# V5GJT1 (Uncharacterized protein), Ixodes ricinus

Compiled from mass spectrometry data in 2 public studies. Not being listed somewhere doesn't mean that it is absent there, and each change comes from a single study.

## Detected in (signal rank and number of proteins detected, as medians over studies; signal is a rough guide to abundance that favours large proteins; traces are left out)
  midgut — rank 110 of 740 (2 studies, 72 to 140)

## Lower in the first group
  3 days of feeding vs unfed — midgut of adult female Ixodes ricinus ticks — quantified only in Unfed (n=3)
  5 days of feeding vs unfed — midgut of adult female Ixodes ricinus ticks — quantified only in Unfed (n=3)
  11 days after detachment vs unfed — midgut of adult female Ixodes ricinus ticks — quantified only in Unfed (n=3)